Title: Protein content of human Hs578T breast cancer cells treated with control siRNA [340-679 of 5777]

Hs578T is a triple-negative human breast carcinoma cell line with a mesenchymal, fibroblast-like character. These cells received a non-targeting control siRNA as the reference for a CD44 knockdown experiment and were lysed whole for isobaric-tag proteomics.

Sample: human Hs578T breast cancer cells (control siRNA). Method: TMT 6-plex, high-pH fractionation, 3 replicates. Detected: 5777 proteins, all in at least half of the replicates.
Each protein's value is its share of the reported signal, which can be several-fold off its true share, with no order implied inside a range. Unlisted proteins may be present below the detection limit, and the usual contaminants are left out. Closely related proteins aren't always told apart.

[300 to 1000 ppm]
{"Gene name": "ABCF1", "Protein name": "ATP-binding cassette sub-family F member 1"}
{"Gene name": "ACAD9", "Protein name": "Complex I assembly factor ACAD9, mitochondrial"}
{"Gene name": "ACIN1", "Protein name": "Apoptotic chromatin condensation inducer in the nucleus"}
{"Gene name": "ACSL3", "Protein name": "Fatty acid CoA ligase Acsl3"}
{"Gene name": "ADAR", "Protein name": "Double-stranded RNA-specific adenosine deaminase"}
{"Gene name": "ADH5", "Protein name": "Alcohol dehydrogenase class-3"}
{"Gene name": "AFG3L2", "Protein name": "Mitochondrial inner membrane m-AAA protease component AFG3L2"}
{"Gene name": "AGPS", "Protein name": "Alkyldihydroxyacetonephosphate synthase, peroxisomal"}
{"Gene name": "AHCY", "Protein name": "Adenosylhomocysteinase"}
{"Gene name": "AIFM1", "Protein name": "Apoptosis-inducing factor 1, mitochondrial"}
{"Gene name": "AIMP1", "Protein name": "Aminoacyl tRNA synthase complex-interacting multifunctional protein 1"}
{"Gene name": "AKR1B1", "Protein name": "Aldo-keto reductase family 1 member B1"}
{"Gene name": "AKR1C2", "Protein name": "Aldo-keto reductase family 1 member C2"}
{"Gene name": "ALDH18A1", "Protein name": "Delta-1-pyrroline-5-carboxylate synthase"}
{"Gene name": "ALDH7A1", "Protein name": "Alpha-aminoadipic semialdehyde dehydrogenase"}
{"Gene name": "ALYREF", "Protein name": "THO complex subunit 4"}
{"Gene name": "ANO10", "Protein name": "Anoctamin-10"}
{"Gene name": "ANXA4", "Protein name": "Annexin A4"}
{"Gene name": "AP2M1", "Protein name": "AP-2 complex subunit mu"}
{"Gene name": "AP3D1", "Protein name": "AP-3 complex subunit delta-1"}
{"Gene name": "ARCN1", "Protein name": "Archain 1, isoform CRA_a"}
{"Gene name": "ARF4", "Protein name": "ADP-ribosylation factor 4"}
{"Gene name": "ARHGEF2", "Protein name": "Rho guanine nucleotide exchange factor 2"}
{"Gene name": "ARPC2", "Protein name": "Actin-related protein 2/3 complex subunit 2"}
{"Gene name": "ATIC", "Protein name": "Bifunctional purine biosynthesis protein ATIC"}
{"Gene name": "ATP13A1", "Protein name": "Endoplasmic reticulum transmembrane helix translocase"}
{"Gene name": "ATP1B3", "Protein name": "Sodium/potassium-transporting ATPase subunit beta-3"}
{"Gene name": "ATP2C1", "Protein name": "Calcium-transporting ATPase type 2C member 1"}
{"Gene name": "ATP5F1C", "Protein name": "ATP synthase F(1) complex subunit gamma, mitochondrial"}
{"Gene name": "ATP5PB", "Protein name": "ATP synthase peripheral stalk subunit b, mitochondrial"}
{"Gene name": "ATP5PD", "Protein name": "ATP synthase peripheral stalk subunit d, mitochondrial"}
{"Gene name": "BAZ1B", "Protein name": "Tyrosine-protein kinase BAZ1B"}
{"Gene name": "BCLAF1", "Protein name": "Bcl-2-associated transcription factor 1"}
{"Gene name": "BSG", "Protein name": "Basigin"}
{"Gene name": "BZW1", "Protein name": "eIF5-mimic protein 2"}
{"Gene name": "C1QBP", "Protein name": "Complement component 1 Q subcomponent-binding protein, mitochondrial"}
{"Gene name": "CAD", "Protein name": "Multifunctional protein CAD"}
{"Gene name": "CAND1", "Protein name": "Cullin-associated NEDD8-dissociated protein 1"}
{"Gene name": "CAPG", "Protein name": "Macrophage-capping protein"}
{"Gene name": "CAPN2", "Protein name": "Calpain-2 catalytic subunit"}
{"Gene name": "CAPZB", "Protein name": "Capping protein (Actin filament) muscle Z-line, beta, isoform CRA_d"}
{"Gene name": "CARS1", "Protein name": "Cysteine--tRNA ligase, cytoplasmic"}
{"Gene name": "CAT", "Protein name": "Catalase"}
{"Gene name": "CBR1", "Protein name": "Carbonyl reductase [NADPH] 1"}
{"Gene name": "CCDC47", "Protein name": "PAT complex subunit CCDC47"}
{"Gene name": "CCT7", "Protein name": "T-complex protein 1 subunit eta"}
{"Gene name": "CD44", "Protein name": "CD44 antigen"}
{"Gene name": "CDC37", "Protein name": "Hsp90 co-chaperone Cdc37"}
{"Gene name": "CHCHD3", "Protein name": "MICOS complex subunit MIC19"}
{"Gene name": "CKAP5", "Protein name": "Cytoskeleton-associated protein 5"}
{"Gene name": "CLIC1", "Protein name": "Chloride intracellular channel protein 1"}
{"Gene name": "CLIC4", "Protein name": "Chloride intracellular channel protein 4"}
{"Gene name": "COL12A1", "Protein name": "Collagen alpha-1(XII) chain"}
{"Gene name": "COL3A1", "Protein name": "Collagen alpha-1(III) chain"}
{"Gene name": "COL5A1", "Protein name": "Collagen alpha-1(V) chain"}
{"Gene name": "COL7A1", "Protein name": "Collagen alpha-1(VII) chain"}
{"Gene name": "COPB1", "Protein name": "Coatomer subunit beta"}
{"Gene name": "COPB2", "Protein name": "Coatomer subunit beta'"}
{"Gene name": "COPG1", "Protein name": "Coatomer subunit gamma-1"}
{"Gene name": "CORO1C", "Protein name": "Coronin-1C"}
{"Gene name": "COTL1", "Protein name": "Coactosin-like protein"}
{"Gene name": "CPNE3", "Protein name": "Copine-3"}
{"Gene name": "CPOX", "Protein name": "Oxygen-dependent coproporphyrinogen-III oxidase, mitochondrial"}
{"Gene name": "CPT1A", "Protein name": "Carnitine O-palmitoyltransferase 1, liver isoform"}
{"Gene name": "CS", "Protein name": "Citrate synthase, mitochondrial"}
{"Gene name": "CSDE1", "Protein name": "Cold shock domain-containing protein E1"}
{"Gene name": "CSE1L", "Protein name": "Exportin-2"}
{"Gene name": "CTNND1", "Protein name": "Catenin delta-1"}
{"Gene name": "CTSB", "Protein name": "Cathepsin B"}
{"Gene name": "CUL4B", "Protein name": "Cullin-4B"}
{"Gene name": "DBN1", "Protein name": "Drebrin"}
{"Gene name": "DCTN1", "Protein name": "Uncharacterized protein"}
{"Gene name": "DDB1", "Protein name": "DNA damage-binding protein 1"}
{"Gene name": "DDX18", "Protein name": "ATP-dependent RNA helicase DDX18"}
{"Gene name": "DDX27", "Protein name": "Probable ATP-dependent RNA helicase DDX27"}
{"Gene name": "DECR1", "Protein name": "2,4-dienoyl-CoA reductase [(3E)-enoyl-CoA-producing], mitochondrial"}
{"Gene name": "DLAT", "Protein name": "Dihydrolipoyllysine-residue acetyltransferase component of pyruvate dehydrogenase complex, mitochondrial"}
{"Gene name": "DLD", "Protein name": "Dihydrolipoyl dehydrogenase, mitochondrial"}
{"Gene name": "DNM2", "Protein name": "Dynamin-2"}
{"Gene name": "DSTN", "Protein name": "Destrin"}
{"Gene name": "EBNA1BP2", "Protein name": "EBNA1 binding protein 2, isoform CRA_d"}
{"Gene name": "ECH1", "Protein name": "Delta(3,5)-Delta(2,4)-dienoyl-CoA isomerase, mitochondrial"}
{"Gene name": "EEF1B2", "Protein name": "Elongation factor 1-beta"}
{"Gene name": "EEF1D", "Protein name": "Elongation factor 1-delta"}
{"Gene name": "EFTUD2", "Protein name": "116 kDa U5 small nuclear ribonucleoprotein component"}
{"Gene name": "EGFR", "Protein name": "Epidermal growth factor receptor"}
{"Gene name": "EHD1", "Protein name": "EH domain-containing protein 1"}
{"Gene name": "EHD2", "Protein name": "EH domain-containing protein 2"}
{"Gene name": "EIF2S1", "Protein name": "Eukaryotic translation initiation factor 2 subunit 1"}
{"Gene name": "EIF2S2", "Protein name": "Eukaryotic translation initiation factor 2 subunit 2"}
{"Gene name": "EIF2S3", "Protein name": "Eukaryotic translation initiation factor 2 subunit 3"}
{"Gene name": "EIF3C", "Protein name": "Eukaryotic translation initiation factor 3 subunit C"}
{"Gene name": "EIF3L", "Protein name": "Eukaryotic translation initiation factor 3 subunit L"}
{"Gene name": "EIF4A3", "Protein name": "Eukaryotic initiation factor 4A-III"}
{"Gene name": "EIF4G2", "Protein name": "Eukaryotic translation initiation factor 4 gamma 2"}
{"Gene name": "EIF5B", "Protein name": "Eukaryotic translation initiation factor 5B"}
{"Gene name": "ELAVL1", "Protein name": "ELAV-like protein 1"}
{"Gene name": "EMD", "Protein name": "Emerin"}
{"Gene name": "EPHA2", "Protein name": "Ephrin type-A receptor 2"}
{"Gene name": "EPHX1", "Protein name": "Epoxide hydrolase 1"}
{"Gene name": "ERH", "Protein name": "Enhancer of rudimentary homolog"}
{"Gene name": "ETFB", "Protein name": "Electron transfer flavoprotein subunit beta"}
{"Gene name": "EWSR1", "Protein name": "RNA-binding protein EWS"}
{"Gene name": "EZR", "Protein name": "Ezrin"}
{"Gene name": "FAM120A", "Protein name": "Constitutive coactivator of PPAR-gamma-like protein 1"}
{"Gene name": "FARSB", "Protein name": "Phenylalanine--tRNA ligase beta subunit"}
{"Gene name": "FERMT2", "Protein name": "Fermitin family homolog 2"}
{"Gene name": "FH", "Protein name": "Fumarate hydratase, mitochondrial"}
{"Gene name": "FHL1", "Protein name": "Four and a half LIM domains protein 1"}
{"Gene name": "FKBP9", "Protein name": "Peptidyl-prolyl cis-trans isomerase FKBP9"}
{"Gene name": "FLII", "Protein name": "Protein flightless-1 homolog"}
{"Gene name": "FLOT1", "Protein name": "Flotillin-1"}
{"Gene name": "FSCN1", "Protein name": "Fascin"}
{"Gene name": "FTL", "Protein name": "Ferritin light chain"}
{"Gene name": "FUBP1", "Protein name": "Far upstream element-binding protein 1"}
{"Gene name": "FUS", "Protein name": "RNA-binding protein FUS"}
{"Gene name": "FXR1", "Protein name": "RNA-binding protein FXR1"}
{"Gene name": "G6PD", "Protein name": "Glucose-6-phosphate 1-dehydrogenase"}
{"Gene name": "GCN1", "Protein name": "Stalled ribosome sensor GCN1"}
{"Gene name": "GDI2", "Protein name": "Rab GDP dissociation inhibitor beta"}
{"Gene name": "GFM1", "Protein name": "Elongation factor G, mitochondrial"}
{"Gene name": "GFPT1", "Protein name": "Glutamine--fructose-6-phosphate aminotransferase [isomerizing] 1"}
{"Gene name": "GLG1", "Protein name": "Golgi apparatus protein 1"}
{"Gene name": "GNB2", "Protein name": "Guanine nucleotide-binding protein G(I)/G(S)/G(T) subunit beta-2"}
{"Gene name": "GOLGA2", "Protein name": "Golgin subfamily A member 2"}
{"Gene name": "GOLGA4", "Protein name": "Golgin subfamily A member 4"}
{"Gene name": "GOLIM4", "Protein name": "Golgi integral membrane protein 4"}
{"Gene name": "GOT2", "Protein name": "Aspartate aminotransferase, mitochondrial"}
{"Gene name": "GPD2", "Protein name": "Glycerol-3-phosphate dehydrogenase, mitochondrial"}
{"Gene name": "GPI", "Protein name": "Glucose-6-phosphate isomerase"}
{"Gene name": "GRPEL1", "Protein name": "GrpE protein homolog 1, mitochondrial"}
{"Gene name": "GSN", "Protein name": "Gelsolin"}
{"Gene name": "GSTP1", "Protein name": "Glutathione S-transferase P"}
{"Gene name": "GTPBP4", "Protein name": "GTP-binding protein 4"}
{"Gene name": "H1-0", "Protein name": "Histone H1.0"}
{"Gene name": "H2AZ1", "Protein name": "Histone H2A.Z"}
{"Gene name": "H2BC26", "Protein name": "Histone H2B type 3-B"}
{"Gene name": "H3-7", "Protein name": "Histone H3-7"}
{"Gene name": "HDGF", "Protein name": "Hepatoma-derived growth factor"}
{"Gene name": "HEATR1", "Protein name": "HEAT repeat-containing protein 1"}
{"Gene name": "HEXB", "Protein name": "Beta-hexosaminidase subunit beta"}
{"Gene name": "HNRNPAB", "Protein name": "Heterogeneous nuclear ribonucleoprotein A/B"}
{"Gene name": "HNRNPUL1", "Protein name": "Heterogeneous nuclear ribonucleoprotein U-like protein 1"}
{"Gene name": "HSPG2", "Protein name": "Basement membrane-specific heparan sulfate proteoglycan core protein"}
{"Gene name": "HSPH1", "Protein name": "Heat shock protein 105 kDa"}
{"Gene name": "IDH1", "Protein name": "Isocitrate dehydrogenase [NADP] cytoplasmic"}
{"Gene name": "IDH2", "Protein name": "Isocitrate dehydrogenase [NADP], mitochondrial"}
{"Gene name": "IGF2R", "Protein name": "Cation-independent mannose-6-phosphate receptor"}
{"Gene name": "ILF2", "Protein name": "Interleukin enhancer-binding factor 2"}
{"Gene name": "IMPDH2", "Protein name": "Inosine-5'-monophosphate dehydrogenase 2"}
{"Gene name": "IPO5", "Protein name": "Importin-5"}
{"Gene name": "ITGA11", "Protein name": "Integrin alpha-11"}
{"Gene name": "ITGA2", "Protein name": "Integrin alpha-2"}
{"Gene name": "ITGA5", "Protein name": "Integrin alpha-5"}
{"Gene name": "ITGB5", "Protein name": "Integrin beta-5"}
{"Gene name": "KARS1", "Protein name": "Lysine--tRNA ligase"}
{"Gene name": "LAP3", "Protein name": "Cytosol aminopeptidase"}
{"Gene name": "LETM1", "Protein name": "Mitochondrial proton/calcium exchanger protein"}
{"Gene name": "LMAN2", "Protein name": "Vesicular integral-membrane protein VIP36"}
{"Gene name": "MACROH2A1", "Protein name": "Core histone macro-H2A.1"}
{"Gene name": "MANF", "Protein name": "Mesencephalic astrocyte-derived neurotrophic factor"}
{"Gene name": "MARS1", "Protein name": "Methionine--tRNA ligase, cytoplasmic"}
{"Gene name": "MCM3", "Protein name": "DNA replication licensing factor MCM3"}
{"Gene name": "MCM4", "Protein name": "DNA replication licensing factor MCM4"}
{"Gene name": "MDH1", "Protein name": "Malate dehydrogenase, cytoplasmic"}
{"Gene name": "ME2", "Protein name": "NAD-dependent malic enzyme, mitochondrial"}
{"Gene name": "MIA3", "Protein name": "Transport and Golgi organization protein 1 homolog"}
{"Gene name": "MICAL2", "Protein name": "[F-actin]-monooxygenase MICAL2"}
{"Gene name": "MKI67", "Protein name": "Proliferation marker protein Ki-67"}
{"Gene name": "MLEC", "Protein name": "Malectin"}
{"Gene name": "MRPL11", "Protein name": "Large ribosomal subunit protein uL11m"}
{"Gene name": "MYBBP1A", "Protein name": "Myb-binding protein 1A"}
{"Gene name": "MYDGF", "Protein name": "Myeloid-derived growth factor"}
{"Gene name": "NACA", "Protein name": "Nascent polypeptide-associated complex subunit alpha, muscle-specific form"}
{"Gene name": "NAPA", "Protein name": "Alpha-soluble NSF attachment protein"}
{"Gene name": "NBAS", "Protein name": "NBAS subunit of NRZ tethering complex"}
{"Gene name": "NCEH1", "Protein name": "Neutral cholesterol ester hydrolase 1"}
{"Gene name": "NME1-NME2", "Protein name": "Nucleoside diphosphate kinase"}
{"Gene name": "NOP2", "Protein name": "28S rRNA (cytosine(4447)-C(5))-methyltransferase"}
{"Gene name": "NQO1", "Protein name": "NAD(P)H dehydrogenase [quinone] 1"}
{"Gene name": "NT5E", "Protein name": "5'-nucleotidase"}
{"Gene name": "NUCB1", "Protein name": "Nucleobindin-1"}
{"Gene name": "NUCB2", "Protein name": "Nucleobindin 2, isoform CRA_b"}
{"Gene name": "NUDC", "Protein name": "Nuclear migration protein nudC"}
{"Gene name": "NUP133", "Protein name": "Nuclear pore complex protein Nup133"}
{"Gene name": "NUP155", "Protein name": "Nuclear pore complex protein Nup155"}
{"Gene name": "NUP205", "Protein name": "Nuclear pore complex protein Nup205"}
{"Gene name": "NUP93", "Protein name": "Nuclear pore complex protein Nup93"}
{"Gene name": "NUP98", "Protein name": "Nuclear pore complex protein Nup98-Nup96"}
{"Gene name": "OAT", "Protein name": "Ornithine aminotransferase, mitochondrial"}
{"Gene name": "OGDH", "Protein name": "2-oxoglutarate dehydrogenase complex component E1"}
{"Gene name": "OXCT1", "Protein name": "Succinyl-CoA:3-ketoacid coenzyme A transferase 1, mitochondrial"}
{"Gene name": "PARK7", "Protein name": "Parkinson disease protein 7"}
{"Gene name": "PCBP1", "Protein name": "Poly(rC)-binding protein 1"}
{"Gene name": "PCK2", "Protein name": "Phosphoenolpyruvate carboxykinase [GTP], mitochondrial"}
{"Gene name": "PCNA", "Protein name": "Proliferating cell nuclear antigen"}
{"Gene name": "PDCD11", "Protein name": "Protein RRP5 homolog"}
{"Gene name": "PDHA1", "Protein name": "Pyruvate dehydrogenase E1 component subunit alpha, somatic form, mitochondrial"}
{"Gene name": "PDHB", "Protein name": "Pyruvate dehydrogenase E1 component subunit beta, mitochondrial"}
{"Gene name": "PDLIM7", "Protein name": "PDZ and LIM domain protein 7"}
{"Gene name": "PDS5B", "Protein name": "Sister chromatid cohesion protein PDS5 homolog B"}
{"Gene name": "PGAM1", "Protein name": "Phosphoglycerate mutase 1"}
{"Gene name": "PGD", "Protein name": "6-phosphogluconate dehydrogenase, decarboxylating"}
{"Gene name": "PGM1", "Protein name": "Phosphoglucomutase-1"}
{"Gene name": "PHB1", "Protein name": "Prohibitin 1"}
{"Gene name": "PLOD3", "Protein name": "Multifunctional procollagen lysine hydroxylase and glycosyltransferase LH3"}
{"Gene name": "PML", "Protein name": "Protein PML"}
{"Gene name": "PNN", "Protein name": "Pinin"}
{"Gene name": "PPP1CA", "Protein name": "Serine/threonine-protein phosphatase PP1-alpha catalytic subunit"}
{"Gene name": "PPP1R12A", "Protein name": "Protein phosphatase 1 regulatory subunit 12A"}
{"Gene name": "PPP2R1A", "Protein name": "Serine/threonine-protein phosphatase 2A 65 kDa regulatory subunit A alpha isoform"}
{"Gene name": "PRDX2", "Protein name": "Peroxiredoxin-2"}
{"Gene name": "PRMT1", "Protein name": "Protein arginine N-methyltransferase 1"}
{"Gene name": "PRPF19", "Protein name": "Pre-mRNA-processing factor 19"}
{"Gene name": "PRPF40A", "Protein name": "Pre-mRNA-processing factor 40 homolog A"}
{"Gene name": "PRPF6", "Protein name": "Pre-mRNA-processing factor 6"}
{"Gene name": "PSAP", "Protein name": "Saposin-D"}
{"Gene name": "PSAT1", "Protein name": "Phosphoserine aminotransferase"}
{"Gene name": "PSMA4", "Protein name": "Proteasome subunit alpha type-4"}
{"Gene name": "PSMC2", "Protein name": "26S proteasome regulatory subunit 7"}
{"Gene name": "PSMC3", "Protein name": "26S proteasome regulatory subunit 6A"}
{"Gene name": "PSMC5", "Protein name": "26S proteasome regulatory subunit 8"}
{"Gene name": "PSMD1", "Protein name": "26S proteasome non-ATPase regulatory subunit 1"}
{"Gene name": "PSMD2", "Protein name": "26S proteasome non-ATPase regulatory subunit 2"}
{"Gene name": "PSMD3", "Protein name": "26S proteasome non-ATPase regulatory subunit 3"}
{"Gene name": "PTBP1", "Protein name": "Polypyrimidine tract-binding protein 1"}
{"Gene name": "PTGFRN", "Protein name": "Prostaglandin F2 receptor negative regulator"}
{"Gene name": "PTGIS", "Protein name": "Prostacyclin synthase"}
{"Gene name": "PTPN1", "Protein name": "Tyrosine-protein phosphatase non-receptor type 1"}
{"Gene name": "QARS1", "Protein name": "Glutamine--tRNA ligase"}
{"Gene name": "RAB11B", "Protein name": "Ras-related protein Rab-11B"}
{"Gene name": "RAB2A", "Protein name": "Ras-related protein Rab-2A"}
{"Gene name": "RAB5C", "Protein name": "Ras-related protein Rab-5C"}
{"Gene name": "RAB6A", "Protein name": "Ras-related protein Rab-6A"}
{"Gene name": "RAC1", "Protein name": "Ras-related C3 botulinum toxin substrate 1"}
{"Gene name": "RAD50", "Protein name": "DNA repair protein RAD50"}
{"Gene name": "RAI14", "Protein name": "Ankycorbin"}
{"Gene name": "RALY", "Protein name": "RNA-binding protein Raly"}
{"Gene name": "RAN", "Protein name": "GTP-binding nuclear protein Ran"}
{"Gene name": "RANBP1", "Protein name": "Ran-specific GTPase-activating protein"}
{"Gene name": "RANGAP1", "Protein name": "Ran GTPase-activating protein 1"}
{"Gene name": "RAP1B", "Protein name": "Ras-related protein Rap-1b"}
{"Gene name": "RBM14", "Protein name": "RNA-binding protein 14"}
{"Gene name": "RECQL", "Protein name": "ATP-dependent DNA helicase Q1"}
{"Gene name": "RFTN1", "Protein name": "Raftlin"}
{"Gene name": "RHOC", "Protein name": "Rho-related GTP-binding protein RhoC"}
{"Gene name": "RNH1", "Protein name": "Ribonuclease inhibitor"}
{"Gene name": "RPL11", "Protein name": "Large ribosomal subunit protein uL5"}
{"Gene name": "RPL12", "Protein name": "Large ribosomal subunit protein uL11"}
{"Gene name": "RPL15", "Protein name": "Large ribosomal subunit protein eL15"}
{"Gene name": "RPL17", "Protein name": "Large ribosomal subunit protein uL22"}
{"Gene name": "RPL18A", "Protein name": "Large ribosomal subunit protein eL20"}
{"Gene name": "RPL19", "Protein name": "Large ribosomal subunit protein eL19"}
{"Gene name": "RPL21", "Protein name": "Large ribosomal subunit protein eL21"}
{"Gene name": "RPL23", "Protein name": "Large ribosomal subunit protein uL14"}
{"Gene name": "RPL24", "Protein name": "Large ribosomal subunit protein eL24"}
{"Gene name": "RPL26", "Protein name": "Large ribosomal subunit protein uL24"}
{"Gene name": "RPL30", "Protein name": "Large ribosomal subunit protein eL30"}
{"Gene name": "RPL32", "Protein name": "60S ribosomal protein L32"}
{"Gene name": "RPL34", "Protein name": "Large ribosomal subunit protein eL34"}
{"Gene name": "RPL8", "Protein name": "Large ribosomal subunit protein uL2"}
{"Gene name": "RPL9", "Protein name": "Large ribosomal subunit protein uL6"}
{"Gene name": "RPS10", "Protein name": "Small ribosomal subunit protein eS10"}
{"Gene name": "RPS11", "Protein name": "Small ribosomal subunit protein uS17"}
{"Gene name": "RPS12", "Protein name": "Small ribosomal subunit protein eS12"}
{"Gene name": "RPS13", "Protein name": "Small ribosomal subunit protein uS15"}
{"Gene name": "RPS17", "Protein name": "Small ribosomal subunit protein eS17"}
{"Gene name": "RPS5", "Protein name": "Small ribosomal subunit protein uS7"}
{"Gene name": "RPSA", "Protein name": "Small ribosomal subunit protein uS2"}
{"Gene name": "RRAS", "Protein name": "Ras-related protein R-Ras"}
{"Gene name": "RUVBL1", "Protein name": "RuvB-like 1"}
{"Gene name": "S100A11", "Protein name": "Protein S100-A11"}
{"Gene name": "S100A6", "Protein name": "Protein S100-A6"}
{"Gene name": "SACM1L", "Protein name": "Phosphatidylinositol-3-phosphatase SAC1"}
{"Gene name": "SCARB2", "Protein name": "Lysosome membrane protein 2"}
{"Gene name": "SDHA", "Protein name": "Succinate dehydrogenase [ubiquinone] flavoprotein subunit, mitochondrial"}
{"Gene name": "SDHB", "Protein name": "Succinate dehydrogenase [ubiquinone] iron-sulfur subunit, mitochondrial"}
{"Gene name": "SEC22B", "Protein name": "Vesicle-trafficking protein SEC22b"}
{"Gene name": "SEC31A", "Protein name": "Protein transport protein Sec31A"}
{"Gene name": "SEC63", "Protein name": "Translocation protein SEC63 homolog"}
{"Gene name": "SEPTIN11", "Protein name": "Septin-11"}
{"Gene name": "SEPTIN7", "Protein name": "Septin-7"}
{"Gene name": "SERBP1", "Protein name": "SERPINE1 mRNA-binding protein 1"}
{"Gene name": "SF3A1", "Protein name": "Splicing factor 3A subunit 1"}
{"Gene name": "SF3A3", "Protein name": "Splicing factor 3A subunit 3"}
{"Gene name": "SF3B1", "Protein name": "Splicing factor 3B subunit 1"}
{"Gene name": "SF3B3", "Protein name": "Splicing factor 3B subunit 3"}
{"Gene name": "SLC1A5", "Protein name": "Neutral amino acid transporter B(0)"}
{"Gene name": "SLC25A24", "Protein name": "Mitochondrial adenyl nucleotide antiporter SLC25A24"}
{"Gene name": "SLC25A3", "Protein name": "Solute carrier family 25 member 3"}
{"Gene name": "SLC25A6", "Protein name": "ADP/ATP translocase 3"}
{"Gene name": "SMARCA5", "Protein name": "SWI/SNF-related matrix-associated actin-dependent regulator of chromatin subfamily A member 5"}
{"Gene name": "SMC2", "Protein name": "Structural maintenance of chromosomes protein 2"}
{"Gene name": "SMU1", "Protein name": "WD40 repeat-containing protein SMU1"}
{"Gene name": "SNRNP70", "Protein name": "U1 small nuclear ribonucleoprotein 70 kDa"}
{"Gene name": "SNRPD2", "Protein name": "Small nuclear ribonucleoprotein Sm D2"}
{"Gene name": "SOD2", "Protein name": "Superoxide dismutase [Mn], mitochondrial"}
{"Gene name": "SON", "Protein name": "Protein SON"}
{"Gene name": "SRP68", "Protein name": "Signal recognition particle subunit SRP68"}
{"Gene name": "SRPRA", "Protein name": "Signal recognition particle receptor subunit alpha"}
{"Gene name": "SRPRB", "Protein name": "Signal recognition particle receptor subunit beta"}
{"Gene name": "SRRT", "Protein name": "Serrate RNA effector molecule homolog"}
{"Gene name": "SSB", "Protein name": "Lupus La protein"}
{"Gene name": "SSR1", "Protein name": "Translocon-associated protein subunit alpha"}
{"Gene name": "SSRP1", "Protein name": "FACT complex subunit SSRP1"}
{"Gene name": "STAU1", "Protein name": "Double-stranded RNA-binding protein Staufen homolog 1"}
{"Gene name": "STOML2", "Protein name": "Stomatin-like protein 2, mitochondrial"}
{"Gene name": "STRAP", "Protein name": "Serine-threonine kinase receptor-associated protein"}
{"Gene name": "STT3B", "Protein name": "Dolichyl-diphosphooligosaccharide--protein glycosyltransferase subunit STT3B"}
{"Gene name": "SUB1", "Protein name": "Activated RNA polymerase II transcriptional coactivator p15"}
{"Gene name": "SUCLG2", "Protein name": "Succinate--CoA ligase [GDP-forming] subunit beta, mitochondrial"}
{"Gene name": "SVIL", "Protein name": "Supervillin"}
{"Gene name": "TAF15", "Protein name": "TATA-binding protein-associated factor 2N"}
{"Gene name": "TALDO1", "Protein name": "Transaldolase"}
{"Gene name": "TBL2", "Protein name": "Transducin beta-like protein 2"}
{"Gene name": "TCOF1", "Protein name": "Treacle protein"}
{"Gene name": "TCP1", "Protein name": "T-complex protein 1 subunit alpha"}
{"Gene name": "THRAP3", "Protein name": "Thyroid hormone receptor-associated protein 3"}
{"Gene name": "TMED10", "Protein name": "Transmembrane emp24 domain-containing protein 10"}
{"Gene name": "TMED2", "Protein name": "Transmembrane emp24 domain-containing protein 2"}
{"Gene name": "TMED9", "Protein name": "Transmembrane emp24 domain-containing protein 9"}
{"Gene name": "TMEM43", "Protein name": "Transmembrane protein 43"}
{"Gene name": "TMX1", "Protein name": "Thioredoxin-related transmembrane protein 1"}
{"Gene name": "TMX3", "Protein name": "Protein disulfide-isomerase TMX3"}
{"Gene name": "TOP2A", "Protein name": "DNA topoisomerase 2-alpha"}
{"Gene name": "TOR1AIP1", "Protein name": "Torsin-1A-interacting protein 1"}
{"Gene name": "TPD52L2", "Protein name": "Tumor protein D54"}
{"Gene name": "TRAP1", "Protein name": "Heat shock protein 75 kDa, mitochondrial"}
{"Gene name": "TRIM28", "Protein name": "Transcription intermediary factor 1-beta"}
{"Gene name": "TRIP11", "Protein name": "Thyroid receptor-interacting protein 11"}
{"Gene name": "TUBB3", "Protein name": "Tubulin beta-3 chain"}
{"Gene name": "UBR4", "Protein name": "E3 ubiquitin-protein ligase UBR4"}
{"Gene name": "UFL1", "Protein name": "E3 UFM1-protein ligase 1"}
{"Gene name": "UPF1", "Protein name": "Regulator of nonsense transcripts 1"}
{"Gene name": "UQCRC1", "Protein name": "Cytochrome b-c1 complex subunit 1, mitochondrial"}
{"Gene name": "UQCRC2", "Protein name": "Cytochrome b-c1 complex subunit 2, mitochondrial"}
{"Gene name": "USP14", "Protein name": "Ubiquitin carboxyl-terminal hydrolase 14"}
{"Gene name": "VAPB", "Protein name": "Vesicle-associated membrane protein-associated protein B/C"}
{"Gene name": "VDAC3", "Protein name": "Non-selective voltage-gated ion channel VDAC3"}
{"Gene name": "YWHAQ", "Protein name": "14-3-3 protein theta"}